## Ankrd39 (Ankyrin repeat domain-containing protein 39) in Mus musculus

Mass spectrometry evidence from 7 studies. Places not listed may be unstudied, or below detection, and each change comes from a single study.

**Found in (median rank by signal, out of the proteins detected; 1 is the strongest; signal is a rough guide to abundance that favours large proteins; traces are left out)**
* Hepa 1-6 cells; rank 2900 of 7800 (1 study)
* CD8+ T cells; rank 5000 of 7900 (1 study)
* ML-1 cells; rank 4900 of 7100 (1 study)
* BV-2 cells; rank 5700 of 8100 (1 study)

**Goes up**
* primary B cells from mouse lymph nodes | activated vs naive | quantified only in Activated control (n=3)
* CD8+ T cells from wild-type mice | CD3/CD28 stimulation for 48 h vs not stimulated, Foxk1 knockout | 1.8-fold (n=4)

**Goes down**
* mouse Hepa1-6 hepatoma cells | 6-AN/Cys@ZIF-8 (24 h) vs untreated | 1.8-fold (n=4)

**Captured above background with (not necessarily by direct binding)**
* biotin-phenol proximity-labeled streptavidin pull-downs from AAV-infected primary mouse cortical neurons | APEX2-CDK3 proximity labeling vs control AAV | quantified only in APEX2-CDK3 (n=3)